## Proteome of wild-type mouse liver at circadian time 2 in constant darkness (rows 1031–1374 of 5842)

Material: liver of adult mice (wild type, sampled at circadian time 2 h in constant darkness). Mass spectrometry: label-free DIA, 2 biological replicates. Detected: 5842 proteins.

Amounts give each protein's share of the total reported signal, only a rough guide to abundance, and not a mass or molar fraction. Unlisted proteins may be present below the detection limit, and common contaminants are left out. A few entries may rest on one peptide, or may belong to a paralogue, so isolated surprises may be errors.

1031. H-2 class I histocompatibility antigen, K-B alpha chain (H2-K1) [P01901] | 100 ppm
1032. Serine/threonine-protein kinase OSR1 (Oxsr1) [Q6P9R2] | 100 ppm
1033. Filamin-B (Flnb) [Q80X90] | 100 ppm
1034. Threonine synthase-like 2 (Thnsl2) [Q80W22] | 100 ppm
1035. Mesencephalic astrocyte-derived neurotrophic factor (Manf) [Q9CXI5] | 100 ppm
1036. Cystatin-B (Cstb) [Q62426] | 100 ppm
1037. Membrane progesterone receptor epsilon (Paqr9) [Q6TCG2] | 100 ppm
1038. Eukaryotic peptide chain release factor subunit 1 (Etf1) [Q8BWY3] | 100 ppm
1039. RNA-binding motif protein, X chromosome (Rbmx) [Q9WV02] | 100 ppm
1040. U5 small nuclear ribonucleoprotein 200 kDa helicase (Snrnp200) [Q6P4T2] | 100 ppm
1041. Copper transport protein ATOX1 (Atox1) [O08997] | 100 ppm
1042. Protein PRRC2C (Prrc2c) [Q3TLH4] | 100 ppm
1043. Protein SET (Set) [Q9EQU5] | 100 ppm
1044. 26S proteasome non-ATPase regulatory subunit 13 (Psmd13) [Q9WVJ2] | 100 ppm
1045. Plasminogen (Plg) [P20918] | 100 ppm
1046. Retinol dehydrogenase 11 (Rdh11) [Q9QYF1] | 100 ppm
1047. Glycerol-3-phosphate phosphatase (Pgp) [Q8CHP8] | 100 ppm
1048. Mitochondrial 2-oxodicarboxylate carrier (Slc25a21) [Q8BZ09] | 100 ppm
1049. Obg-like ATPase 1 (Ola1) [Q9CZ30] | 99 ppm
1050. Spermidine synthase (Srm) [Q64674] | 99 ppm
1051. DnaJ homolog subfamily A member 3, mitochondrial (Dnaja3) [Q99M87] | 99 ppm
1052. Kynurenine/alpha-aminoadipate aminotransferase, mitochondrial (Aadat) [Q9WVM8] | 99 ppm
1053. Peroxisomal membrane protein 4 (Pxmp4) [Q9JJW0] | 99 ppm
1054. Proteasome subunit alpha type-7 (Psma7) [Q9Z2U0] | 99 ppm
1055. Ras-related protein Rab-1B (Rab1b) [Q9D1G1] | 99 ppm
1056. Mannose-binding protein C (Mbl2) [P41317] | 98 ppm
1057. Aldehyde dehydrogenase family 16 member A1 (Aldh16a1) [Q571I9] | 98 ppm
1058. Large ribosomal subunit protein mL50 (Mrpl50) [Q8VDT9] | 98 ppm
1059. NPC intracellular cholesterol transporter 2 (Npc2) [Q9Z0J0] | 97 ppm
1060. Equilibrative nucleoside transporter 1 (Slc29a1) [Q9JIM1] | 97 ppm
1061. Gasdermin-D (Gsdmd) [Q9D8T2] | 97 ppm
1062. Tubulin beta-5 chain (Tubb5) [P99024] | 97 ppm
1063. Vacuolar protein sorting-associated protein 35 (Vps35) [Q9EQH3] | 97 ppm
1064. Pyridoxal phosphate homeostasis protein (Plpbp) [Q9Z2Y8] | 97 ppm
1065. Guanine deaminase (Gda) [Q9R111] | 96 ppm
1066. Complex I assembly factor ACAD9, mitochondrial (Acad9) [Q8JZN5] | 96 ppm
1067. Sex hormone-binding globulin (Shbg) [P97497] | 96 ppm
1068. Small nuclear ribonucleoprotein G (Snrpg) [P62309] | 95 ppm
1069. Prostaglandin reductase-3 (Ptgr3) [Q8BGC4] | 95 ppm
1070. Acyl-CoA desaturase 1 (Scd1) [P13516] | 95 ppm
1071. Eukaryotic translation initiation factor 4B (Eif4b) [Q8BGD9] | 95 ppm
1072. Sorting nexin-6 (Snx6) [Q6P8X1] | 95 ppm
1073. Hydroxyacid-oxoacid transhydrogenase, mitochondrial (Adhfe1) [Q8R0N6] | 95 ppm
1074. RuvB-like 2 (Ruvbl2) [Q9WTM5] | 95 ppm
1075. Heat shock protein 105 kDa (Hsph1) [Q61699] | 95 ppm
1076. MICOS complex subunit Mic27 (Apool) [Q78IK4] | 95 ppm
1077. ATP-dependent clpX-like chaperone, mitochondrial (Clpx) [Q9JHS4] | 95 ppm
1078. Annexin A4 (Anxa4) [P97429] | 95 ppm
1079. Eukaryotic initiation factor 4A-II (Eif4a2) [P10630] | 95 ppm
1080. Thiopurine S-methyltransferase (Tpmt) [O55060] | 94 ppm
1081. Copper chaperone for superoxide dismutase (Ccs) [Q9WU84] | 94 ppm
1082. Legumain (Lgmn) [O89017] | 94 ppm
1083. Sodium- and chloride-dependent betaine transporter (Slc6a12) [P31651] | 94 ppm
1084. BOS complex subunit NCLN (Ncln) [Q8VCM8] | 94 ppm
1085. Metaxin-1 (Mtx1) [P47802] | 93 ppm
1086. N-fatty-acyl-amino acid synthase/hydrolase PM20D1 (Pm20d1) [Q8C165] | 93 ppm
1087. Glycerol-3-phosphate dehydrogenase, mitochondrial (Gpd2) [Q64521] | 93 ppm
1088. Acetyl-CoA carboxylase 2 (Acacb) [E9Q4Z2] | 93 ppm
1089. NADH dehydrogenase [ubiquinone] iron-sulfur protein 8, mitochondrial (Ndufs8) [Q8K3J1] | 93 ppm
1090. Kininogen-1 (Kng1) [O08677] | 93 ppm
1091. Phytanoyl-CoA dioxygenase domain-containing protein 1 (Phyhd1) [Q9DB26] | 93 ppm
1092. RIKEN cDNA 1600014C10 gene (1600014C10Rik) [A0A0U1RNT4] | 93 ppm
1093. Actin-related protein 2/3 complex subunit 2 (Arpc2) [Q9CVB6] | 93 ppm
1094. Growth hormone-inducible transmembrane protein (Ghitm) [Q91VC9] | 92 ppm
1095. BOS complex subunit NOMO1 (Nomo1) [Q6GQT9] | 92 ppm
1096. Serine beta-lactamase-like protein LACTB, mitochondrial (Lactb) [Q9EP89] | 92 ppm
1097. E3 UFM1-protein ligase 1 (Ufl1) [Q8CCJ3] | 92 ppm
1098. Apolipoprotein C-I (Apoc1) [P34928] | 92 ppm
1099. Calpain small subunit 1 (Capns1) [O88456] | 92 ppm
1100. DnaJ homolog subfamily C member 11 (Dnajc11) [Q5U458] | 92 ppm
1101. DAZ-associated protein 1 (Dazap1) [Q9JII5] | 92 ppm
1102. Eukaryotic translation initiation factor 3 subunit G (Eif3g) [Q9Z1D1] | 92 ppm
1103. Secernin-3 (Scrn3) [Q3TMH2] | 91 ppm
1104. Bifunctional phosphoribosylaminoimidazole carboxylase/phosphoribosylaminoimidazole succinocarboxamide synthetase (Paics) [Q9DCL9] | 91 ppm
1105. Glutathione S-transferase theta-3 (Gstt3) [Q99L20] | 91 ppm
1106. Broad substrate specificity ATP-binding cassette transporter ABCG2 (Abcg2) [Q7TMS5] | 91 ppm
1107. Vesicle-associated membrane protein-associated protein B (Vapb) [Q9QY76] | 91 ppm
1108. Mitochondrial import inner membrane translocase subunit TIM44 (Timm44) [O35857] | 91 ppm
1109. Ras-related protein Rab-2A (Rab2a) [P53994] | 91 ppm
1110. Proteasome subunit beta type-4 (Psmb4) [P99026] | 91 ppm
1111. Caldesmon 1 (Cald1) [Q8VCQ8] | 91 ppm
1112. Serine hydrolase RBBP9 (Rbbp9) [O88851] | 91 ppm
1113. NHP2-like protein 1 (Snu13) [Q9D0T1] | 90 ppm
1114. Solute carrier family 37 (glucose-6-phosphate transporter), member 4 (Slc37a4) [A0A1L1SUI3] | 90 ppm
1115. Coatomer subunit epsilon (Cope) [O89079] | 90 ppm
1116. Tyrosine--tRNA ligase (Yars1) [A2A7S7] | 90 ppm
1117. N-acylneuraminate cytidylyltransferase (Cmas) [Q99KK2] | 90 ppm
1118. All-trans-retinol 13,14-reductase (Retsat) [Q64FW2] | 89 ppm
1119. Caprin-1 (Caprin1) [Q60865] | 89 ppm
1120. Ubiquitin-like-conjugating enzyme ATG3 (Atg3) [Q9CPX6] | 89 ppm
1121. Peptidyl-prolyl cis-trans isomerase FKBP1A (Fkbp1a) [P26883] | 89 ppm
1122. RNA-splicing ligase RtcB homolog (Rtcb) [Q99LF4] | 89 ppm
1123. Proteasome subunit beta type-3 (Psmb3) [Q9R1P1] | 89 ppm
1124. Phosphatidylinositol-binding clathrin assembly protein (Picalm) [Q7M6Y3] | 89 ppm
1125. Solute carrier family 22 member 18 (Slc67a1) [Q78KK3] | 89 ppm
1126. SEC24 homolog D, COPII coat complex component (Sec24d) [Q6NXL1] | 89 ppm
1127. Ectonucleoside triphosphate diphosphohydrolase 5 (Entpd5) [Q9WUZ9] | 89 ppm
1128. Ras-related protein Rab-33B (Rab33b) [O35963] | 89 ppm
1129. Collagen alpha-2(IV) chain (Col4a2) [P08122] | 89 ppm
1130. Gamma-butyrobetaine dioxygenase (Bbox1) [Q924Y0] | 89 ppm
1131. Glutathione synthetase (Gss) [P51855] | 88 ppm
1132. Malectin (Mlec) [Q6ZQI3] | 88 ppm
1133. Stalled ribosome sensor GCN1 (Gcn1) [E9PVA8] | 88 ppm
1134. Acidic leucine-rich nuclear phosphoprotein 32 family member A (Anp32a) [O35381] | 88 ppm
1135. NADH dehydrogenase [ubiquinone] 1 beta subcomplex subunit 7 (Ndufb7) [Q9CR61] | 88 ppm
1136. Protein NipSnap homolog 3B (Nipsnap3b) [Q9CQE1] | 88 ppm
1137. DnaJ homolog subfamily A member 1 (Dnaja1) [P63037] | 88 ppm
1138. NADH dehydrogenase [ubiquinone] 1 beta subcomplex subunit 6 (Ndufb6) [Q3UIU2] | 88 ppm
1139. Thioredoxin domain-containing protein 12 (Txndc12) [Q9CQU0] | 88 ppm
1140. Vitamin K epoxide reductase complex subunit 1-like protein 1 (Vkorc1l1) [Q6TEK5] | 88 ppm
1141. Carboxypeptidase Q (Cpq) [Q9WVJ3] | 87 ppm
1142. OCIA domain-containing protein 2 (Ociad2) [Q9D8W7] | 87 ppm
1143. SEC24 homolog C, COPII coat complex component (Sec24c) [G3X972] | 87 ppm
1144. 6-phosphofructo-2-kinase/fructose-2,6-bisphosphatase 1 (Pfkfb1) [P70266] | 87 ppm
1145. Translationally-controlled tumor protein (Tpt1) [P63028] | 87 ppm
1146. Acyl-CoA dehydrogenase family member 10 (Acad10) [Q8K370] | 87 ppm
1147. ADP-ribose glycohydrolase MACROD1 (Macrod1) [Q922B1] | 87 ppm
1148. 2-Hydroxyacid oxidase 1 (Hao1) [Q9WU19] | 87 ppm
1149. Inositol monophosphatase 1 (Impa1) [O55023] | 87 ppm
1150. Mitochondrial coenzyme A transporter SLC25A42 (Slc25a42) [Q8R0Y8] | 87 ppm
1151. Nicotinamide phosphoribosyltransferase (Nampt) [Q99KQ4] | 87 ppm
1152. Inosine triphosphate pyrophosphatase (Itpa) [Q9D892] | 87 ppm
1153. Phenylalanine--tRNA ligase beta subunit (Farsb) [Q9WUA2] | 86 ppm
1154. Unconventional myosin-Ib (Myo1b) [P46735] | 86 ppm
1155. small monomeric GTPase (Rap1a) [C5H0E9] | 86 ppm
1156. Carbonic anhydrase 14 (Ca14) [Q9WVT6] | 86 ppm
1157. UDP-glucuronosyltransferase (Ugt2b35) [Q8BJL9] | 85 ppm
1158. Major urinary protein 2 (Mup2) [P11589] | 85 ppm
1159. Lysosome membrane protein 2 (Scarb2) [O35114] | 85 ppm
1160. D-glutamate cyclase, mitochondrial (Dglucy) [Q8BH86] | 85 ppm
1161. Perilipin-3 (Plin3) [Q9DBG5] | 85 ppm
1162. Endoplasmic reticulum resident protein 29 (Erp29) [P57759] | 85 ppm
1163. ADP-ribosylation factor 3 (Arf3/Arf1) [P61205] | 85 ppm
1164. Cytoplasmic dynein 1 heavy chain 1 (Dync1h1) [Q9JHU4] | 85 ppm
1165. Splicing factor 3B subunit 2 (Sf3b2) [Q3UJB0] | 85 ppm
1166. Small ribosomal subunit protein eS27 (Rps27) [Q6ZWU9] | 85 ppm
1167. Serine/threonine-protein phosphatase PP1-alpha catalytic subunit (Ppp1ca) [P62137] | 85 ppm
1168. Polymeric immunoglobulin receptor (Pigr) [O70570] | 84 ppm
1169. Large ribosomal subunit protein uL24 (Rpl26) [P61255] | 84 ppm
1170. Large ribosomal subunit protein eL43 (Rpl37a) [P61514] | 84 ppm
1171. Gag protein (gag) [G4V4Z2] | 84 ppm
1172. Cation-dependent mannose-6-phosphate receptor (M6pr) [P24668] | 84 ppm
1173. Putative lipid scramblase CLPTM1 (Clptm1) [Q8VBZ3] | 84 ppm
1174. Serine--tRNA ligase, cytoplasmic (Sars1) [P26638] | 84 ppm
1175. ATPase family AAA domain-containing protein 3A (Atad3a) [Q925I1] | 84 ppm
1176. 28 kDa heat- and acid-stable phosphoprotein (Pdap1) [Q3UHX2] | 84 ppm
1177. Protein transport protein Sec23B (Sec23b) [Q9D662] | 83 ppm
1178. 26S proteasome non-ATPase regulatory subunit 3 (Psmd3) [P14685] | 83 ppm
1179. Mitochondrial import inner membrane translocase subunit TIM50 (Timm50) [Q9D880] | 83 ppm
1180. Glutamine--tRNA ligase (Qars1) [Q8BML9] | 83 ppm
1181. Transmembrane protein 19 (Tmem19) [Q91W52] | 83 ppm
1182. Acyl-protein thioesterase 2 (Lypla2) [Q9WTL7] | 83 ppm
1183. Large ribosomal subunit protein eL33 (Rpl35a) [O55142] | 83 ppm
1184. Transmembrane protein 214 (Tmem214) [Q8BM55] | 83 ppm
1185. Splicing factor 3B subunit 1 (Sf3b1) [Q99NB9] | 83 ppm
1186. L-2-hydroxyglutarate dehydrogenase, mitochondrial (L2hgdh) [Q91YP0] | 83 ppm
1187. 14-3-3 protein eta (Ywhah) [P68510] | 83 ppm
1188. Annexin A2 (Anxa2) [P07356] | 82 ppm
1189. Acyl carrier protein, mitochondrial (Ndufab1) [Q9CR21] | 82 ppm
1190. 3-beta-hydroxysteroid-Delta(8),Delta(7)-isomerase (Ebp) [P70245] | 82 ppm
1191. Peptidyl-tRNA hydrolase 2, mitochondrial (Ptrh2) [Q8R2Y8] | 82 ppm
1192. Acyl-coenzyme A thioesterase 8 (Acot8) [P58137] | 82 ppm
1193. Mitochondrial-processing peptidase subunit beta (Pmpcb) [Q9CXT8] | 81 ppm
1194. Guanine nucleotide-binding protein subunit alpha-13 (Gna13) [P27601] | 81 ppm
1195. 26S proteasome non-ATPase regulatory subunit 5 (Psmd5) [Q8BJY1] | 81 ppm
1196. Glutaredoxin-related protein 5, mitochondrial (Glrx5) [Q80Y14] | 81 ppm
1197. Mitochondrial potassium channel (Ccdc51) [Q3URS9] | 81 ppm
1198. Ubiquitin carboxyl-terminal hydrolase 9X (Usp9x) [P70398] | 81 ppm
1199. Mitochondrial-processing peptidase subunit alpha (Pmpca) [Q9DC61] | 81 ppm
1200. SAP domain-containing ribonucleoprotein (Sarnp) [Q9D1J3] | 81 ppm
1201. Retinol dehydrogenase 16 (Rdh16) [O54909] | 81 ppm
1202. ATP-binding cassette sub-family E member 1 (Abce1) [P61222] | 81 ppm
1203. Oxysterol-binding protein-related protein 1 (Osbpl1a) [Q91XL9] | 80 ppm
1204. Ubiquitin carboxyl-terminal hydrolase MINDY-1 (Mindy1) [Q76LS9] | 80 ppm
1205. ATP-dependent RNA helicase DDX1 (Ddx1) [Q91VR5] | 80 ppm
1206. S-adenosylmethionine synthase isoform type-2 (Mat2a) [Q3THS6] | 80 ppm
1207. Collagen alpha-3(VI) chain (Col6a3) [E9PWQ3] | 80 ppm
1208. Coatomer subunit zeta-1 (Copz1) [P61924] | 80 ppm
1209. Alpha-N-acetylgalactosaminidase (Naga) [Q9QWR8] | 80 ppm
1210. Transmembrane emp24 domain-containing protein 5 (Tmed5) [Q9CXE7] | 79 ppm
1211. Signal recognition particle receptor subunit beta (Srprb) [P47758] | 79 ppm
1212. RNA transcription, translation and transport factor protein (RTRAF) [Q9CQE8] | 79 ppm
1213. Aldehyde oxidase 1 (Aox1) [O54754] | 79 ppm
1214. Protein adenylyltransferase SelO, mitochondrial (Selenoo) [Q9DBC0] | 79 ppm
1215. Coxsackievirus and adenovirus receptor homolog (Cxadr) [P97792] | 79 ppm
1216. Delta(24)-sterol reductase (Dhcr24) [Q8VCH6] | 79 ppm
1217. Cis-retinol/3alpha hydroxysterol short-chain dehydrogenase-like protein (Rdh16f2) [Q8K3M1] | 79 ppm
1218. Sorting nexin-2 (Snx2) [Q9CWK8] | 79 ppm
1219. GTP cyclohydrolase 1 (Gch1) [Q05915] | 79 ppm
1220. Eukaryotic translation initiation factor 5 (Eif5) [P59325] | 78 ppm
1221. Carboxylesterase 1E (Ces1e) [Q64176] | 78 ppm
1222. Phenylalanine--tRNA ligase alpha subunit (Farsa) [Q8C0C7] | 78 ppm
1223. Solute carrier family 35 (UDP-N-acetylglucosamine (UDP-GlcNAc) transporter), member 3 (Slc35a3) [E9Q3V2] | 78 ppm
1224. Queuosine 5'-phosphate N-glycosylase/hydrolase (QNG1) [G3X8U3] | 78 ppm
1225. Integrin beta-1 (Itgb1) [P09055] | 78 ppm
1226. Transmembrane protein 126A (Tmem126a) [Q9D8Y1] | 78 ppm
1227. UDP-glucose:glycoprotein glucosyltransferase 1 (Uggt1) [Q6P5E4] | 78 ppm
1228. Heterochromatin protein 1-binding protein 3 (Hp1bp3) [Q3TEA8] | 77 ppm
1229. Y-box-binding protein 1 (Ybx1) [P62960] | 77 ppm
1230. Coronin-1B (Coro1b) [Q9WUM3] | 77 ppm
1231. Predicted gene, 17949 (Gm17949) [A0A1B0GRV7] | 77 ppm
1232. Ankyrin repeat and SOCS box protein 6 (Asb6) [Q91ZU1] | 77 ppm
1233. Far upstream element-binding protein 2 (Khsrp) [Q3U0V1] | 77 ppm
1234. Large ribosomal subunit protein uL11m (Mrpl11) [Q9CQF0] | 77 ppm
1235. Vitamin K-dependent gamma-carboxylase (Ggcx) [Q9QYC7] | 77 ppm
1236. Dynamin-like GTPase OPA1, mitochondrial (Opa1) [P58281] | 77 ppm
1237. 7-dehydrocholesterol reductase (Dhcr7) [O88455] | 76 ppm
1238. Sorbin and SH3 domain-containing protein 2 (Sorbs2) [Q3UTJ2] | 76 ppm
1239. RIKEN cDNA C030006K11 gene (C030006K11Rik) [Q9D1W4] | 76 ppm
1240. Serine/arginine-rich splicing factor 1 (Srsf1) [Q6PDM2] | 76 ppm
1241. Small ubiquitin-related modifier 2 (Sumo2) [P61957] | 76 ppm
1242. COP9 signalosome complex subunit 4 (Cops4) [O88544] | 76 ppm
1243. Charged multivesicular body protein 4b (Chmp4b) [Q9D8B3] | 76 ppm
1244. Mitochondrial import receptor subunit TOM22 homolog (Tomm22) [Q9CPQ3] | 76 ppm
1245. Tripeptidyl-peptidase 1 (Tpp1) [O89023] | 75 ppm
1246. Lipid droplet-associated hydrolase (Ldah) [Q8BVA5] | 75 ppm
1247. Protein YIPF5 (Yipf5) [Q9EQQ2] | 75 ppm
1248. Centromere protein V (Cenpv) [Q9CXS4] | 75 ppm
1249. Ubiquitin carboxyl-terminal hydrolase 14 (Usp14) [Q9JMA1] | 75 ppm
1250. Catenin alpha-1 (Ctnna1) [P26231] | 75 ppm
1251. Carboxylic ester hydrolase (Ces2g) [E9PV38] | 75 ppm
1252. Probable ATP-dependent RNA helicase DDX5 (Ddx5) [Q61656] | 75 ppm
1253. 26S proteasome non-ATPase regulatory subunit 4 (Psmd4) [O35226] | 75 ppm
1254. Cysteine--tRNA ligase, cytoplasmic (Cars1) [Q9ER72] | 75 ppm
1255. V-type proton ATPase catalytic subunit A (Atp6v1a) [P50516] | 75 ppm
1256. Mitochondrial inner membrane m-AAA protease component AFG3L1 (Afg3l1) [Q920A7] | 74 ppm
1257. Transmembrane emp24 domain-containing protein 2 (Tmed2) [Q9R0Q3] | 74 ppm
1258. Molybdenum cofactor biosynthesis protein 1 (Mocs1) [Q5RKZ7] | 74 ppm
1259. Regulator of microtubule dynamics protein 1 (Rmdn1) [Q9DCV4] | 74 ppm
1260. Regulator of nonsense transcripts 1 (Upf1) [Q9EPU0] | 74 ppm
1261. Regulator of microtubule dynamics protein 2 (Rmdn2) [Q8BSE0] | 74 ppm
1262. NSFL1 cofactor p47 (Nsfl1c) [Q9CZ44] | 74 ppm
1263. DNA repair nuclease/redox regulator APEX1 (Apex1) [P28352] | 74 ppm
1264. Proteasome subunit beta type-1 (Psmb1) [O09061] | 74 ppm
1265. Atlastin-2 (Atl2) [Q6PA06] | 74 ppm
1266. UBX domain-containing protein 1 (Ubxn1) [Q922Y1] | 74 ppm
1267. Spectrin beta chain (Sptbn2) [Q3UGZ4] | 73 ppm
1268. tRNA N6-adenosine threonylcarbamoyltransferase (Osgep) [Q8BWU5] | 73 ppm
1269. Choline-phosphate cytidylyltransferase A (Pcyt1a) [P49586] | 73 ppm
1270. Programmed cell death 6-interacting protein (Pdcd6ip) [Q9WU78] | 73 ppm
1271. Plectin (Plec) [Q9QXS1] | 73 ppm
1272. DnaJ homolog subfamily B member 11 (Dnajb11) [Q99KV1] | 73 ppm
1273. Small ribosomal subunit protein mS23 (Mrps23) [Q8VE22] | 73 ppm
1274. Peptidyl-prolyl cis-trans isomerase D (Ppid) [Q9CR16] | 73 ppm
1275. Epiplakin (Eppk1) [Q8R0W0] | 73 ppm
1276. ADP-ribosylation factor-like protein 8B (Arl8b) [Q9CQW2] | 73 ppm
1277. Apolipoprotein A-IV (Apoa4) [P06728] | 73 ppm
1278. 26S proteasome non-ATPase regulatory subunit 12 (Psmd12) [Q9D8W5] | 73 ppm
1279. Tripeptidyl-peptidase 2 (Tpp2) [Q64514] | 73 ppm
1280. Splicing factor U2AF 65 kDa subunit (U2af2) [P26369] | 73 ppm
1281. Ethylmalonyl-CoA decarboxylase (Echdc1) [Q9D9V3] | 72 ppm
1282. Lysosomal alpha-glucosidase (Gaa) [P70699] | 72 ppm
1283. F-actin-capping protein subunit alpha-1 (Capza1) [P47753] | 72 ppm
1284. Carbonic anhydrase 1 (Ca1) [P13634] | 72 ppm
1285. Arsenite methyltransferase (As3mt) [Q91WU5] | 72 ppm
1286. Prostaglandin reductase 2 (Ptgr2) [Q8VDQ1] | 72 ppm
1287. NudC domain-containing protein 2 (Nudcd2) [Q9CQ48] | 72 ppm
1288. Synaptosomal-associated protein 23 (Snap23) [O09044] | 72 ppm
1289. Ubiquitin recognition factor in ER-associated degradation protein 1 (Ufd1) [P70362] | 72 ppm
1290. Vesicle-fusing ATPase (Nsf) [P46460] | 72 ppm
1291. Large ribosomal subunit protein mL62 (Mrpl58) [Q8R035] | 72 ppm
1292. ADP-ribosylation factor 6 (Arf6) [P62331] | 72 ppm
1293. Casein kinase II subunit alpha (Csnk2a1) [Q60737] | 72 ppm
1294. TraB domain-containing protein (Trabd) [Q99JY4] | 72 ppm
1295. DNA topoisomerase 1 (Top1) [Q04750] | 71 ppm
1296. Microtubule-associated protein 4 (Map4) [P27546] | 71 ppm
1297. von Willebrand factor A domain-containing protein 5A (Vwa5a) [Q99KC8] | 71 ppm
1298. Xanthine dehydrogenase/oxidase (Xdh) [Q00519] | 71 ppm
1299. NADH dehydrogenase [ubiquinone] 1 beta subcomplex subunit 5, mitochondrial (Ndufb5) [Q9CQH3] | 71 ppm
1300. 26S proteasome non-ATPase regulatory subunit 14 (Psmd14) [O35593] | 71 ppm
1301. Glutaredoxin-1 (Glrx) [Q9QUH0] | 71 ppm
1302. Pyruvate kinase PKM (Pkm) [P52480] | 71 ppm
1303. Phosphoglycerate kinase 2 (Pgk2) [P09041] | 71 ppm
1304. Galactose-1-phosphate uridylyltransferase (Galt) [Q03249] | 71 ppm
1305. Complement C4-B (C4b) [P01029] | 71 ppm
1306. Beta-mannosidase (Manba) [Q8K2I4] | 70 ppm
1307. Protein phosphatase 1 regulatory subunit 7 (Ppp1r7) [Q3UM45] | 70 ppm
1308. Junction plakoglobin (Jup) [Q02257] | 70 ppm
1309. Alpha-globin mRNA (Q61649) | 70 ppm
1310. Sorbin and SH3 domain-containing protein 1 (Sorbs1) [Q62417] | 70 ppm
1311. Actin-related protein 2/3 complex subunit 1B (Arpc1b) [Q9WV32] | 70 ppm
1312. Prothrombin (F2) [P19221] | 70 ppm
1313. Adipocyte plasma membrane-associated protein (Apmap) [Q9D7N9] | 70 ppm
1314. Phosphatidylinositol transfer protein beta isoform (Pitpnb) [P53811] | 70 ppm
1315. Glycerol-3-phosphate dehydrogenase 1-like protein (Gpd1l) [Q3ULJ0] | 70 ppm
1316. Oxaloacetate tautomerase Fahd2a, mitochondrial (Fahd2a) [Q3TC72] | 70 ppm
1317. Lysosomal protective protein (Ctsa) [P16675] | 70 ppm
1318. Adenylosuccinate lyase (Adsl) [P54822] | 70 ppm
1319. Ethanolamine-phosphate phospho-lyase (Etnppl) [Q8BWU8] | 70 ppm
1320. Hydroxymethylglutaryl-CoA synthase, cytoplasmic (Hmgcs1) [Q8JZK9] | 70 ppm
1321. Fatty acid desaturase 6 (Fads6) [Q80UG1] | 69 ppm
1322. Dihydropyrimidinase-related protein 2 (Dpysl2) [O08553] | 69 ppm
1323. CDGSH iron-sulfur domain-containing protein 2 (Cisd2) [Q9CQB5] | 69 ppm
1324. Probable ATP-dependent RNA helicase DDX6 (Ddx6) [P54823] | 69 ppm
1325. Vacuolar protein sorting-associated protein 26A (Vps26a) [P40336] | 69 ppm
1326. Isoleucine--tRNA ligase, mitochondrial (Iars2) [Q8BIJ6] | 69 ppm
1327. Signal peptidase complex subunit 3 (Spcs3) [Q6ZWQ7] | 69 ppm
1328. Sec1 family domain-containing protein 1 (Scfd1) [Q8BRF7] | 69 ppm
1329. Acyl-CoA (8-3)-desaturase (Fads1) [Q920L1] | 69 ppm
1330. Myristoylated alanine-rich C-kinase substrate (Marcks) [P26645] | 69 ppm
1331. Retinoid-inducible serine carboxypeptidase (Scpep1) [Q920A5] | 69 ppm
1332. Sterol O-acyltransferase 2 (Soat2) [O88908] | 69 ppm
1333. Interferon-inducible double-stranded RNA-dependent protein kinase activator A (Prkra) [Q9WTX2] | 68 ppm
1334. NADH-ubiquinone oxidoreductase chain 1 (Mtnd1) [P03888] | 68 ppm
1335. Transcriptional coactivator YAP1 (Yap1) [P46938] | 68 ppm
1336. CD166 antigen (Alcam) [Q61490] | 68 ppm
1337. Protein FAM162A (Fam162a) [Q9D6U8] | 68 ppm
1338. Small glutamine-rich tetratricopeptide repeat-containing protein alpha (Sgta) [Q8BJU0] | 68 ppm
1339. Clusterin (Clu) [Q06890] | 68 ppm
1340. Tryptophan--tRNA ligase, cytoplasmic (Wars1) [P32921] | 68 ppm
1341. Nucleolar protein 58 (Nop58) [Q6DFW4] | 68 ppm
1342. Phospholipase B-like 1 (Plbd1) [Q8VCI0] | 68 ppm
1343. Xaa-Pro aminopeptidase 1 (Xpnpep1) [Q6P1B1] | 68 ppm
1344. Eukaryotic translation initiation factor 2A (Eif2a) [Q8BJW6] | 68 ppm
1345. NADH dehydrogenase [ubiquinone] 1 alpha subcomplex subunit 1 (Ndufa1) [O35683] | 67 ppm
1346. Elongation factor G, mitochondrial (Gfm1) [Q8K0D5] | 67 ppm
1347. N-acetylneuraminate-9-phosphate synthase (Nans) [Q99J77] | 67 ppm
1348. MYG1 exonuclease (Myg1) [Q9JK81] | 67 ppm
1349. Glutamyl aminopeptidase (Enpep) [P16406] | 67 ppm
1350. Selenide, water dikinase 1 (Sephs1) [Q8BH69] | 67 ppm
1351. Reactive oxygen species modulator 1 (Romo1) [P60603] | 67 ppm
1352. Cordon-bleu protein-like 1 (Cobll1) [Q3UMF0] | 67 ppm
1353. Aldo-keto reductase family 1 member B1 (Akr1b1) [P45376] | 67 ppm
1354. Glucosamine 6-phosphate N-acetyltransferase (Gnpnat1) [Q9JK38] | 67 ppm
1355. AP-1 complex subunit beta-1 (Ap1b1) [O35643] | 67 ppm
1356. Tyrosine aminotransferase (Tat) [Q8QZR1] | 66 ppm
1357. GTPase IMAP family member 4 (Gimap4) [Q99JY3] | 66 ppm
1358. COP9 signalosome complex subunit 1 (Gps1) [Q99LD4] | 66 ppm
1359. Vesicle-associated membrane protein 8 (Vamp8) [O70404] | 66 ppm
1360. Alpha-soluble NSF attachment protein (Napa) [Q9DB05] | 66 ppm
1361. Signal recognition particle subunit SRP54 (Srp54) [P14576] | 66 ppm
1362. MICOS complex subunit Mic19 (Chchd3) [Q9CRB9] | 66 ppm
1363. ATP-dependent RNA helicase DDX39A (Ddx39a) [Q8VDW0] | 66 ppm
1364. Septin-9 (Septin9) [Q80UG5] | 66 ppm
1365. Exocyst complex component 7 (Exoc7) [O35250] | 65 ppm
1366. Eukaryotic translation initiation factor 5B (Eif5b) [Q05D44] | 65 ppm
1367. Glycerol kinase (Gk) [Q64516] | 65 ppm
1368. Aminoacyl tRNA synthase complex-interacting multifunctional protein 1 (Aimp1) [P31230] | 65 ppm
1369. PB1 domain-containing protein (Tfg) [Q9D828] | 65 ppm
1370. Solute carrier family 22 member 27 (Slc22a27) [Q76M72] | 65 ppm
1371. Phospholipid hydroperoxide glutathione peroxidase GPX4 (Gpx4) [O70325] | 65 ppm
1372. Eukaryotic peptide chain release factor GTP-binding subunit ERF3A (Gspt1) [Q8R050] | 65 ppm
1373. Transmembrane protein 11, mitochondrial (Tmem11) [Q8BK08] | 65 ppm
1374. Retinol-binding protein 4 (Rbp4) [Q00724] | 65 ppm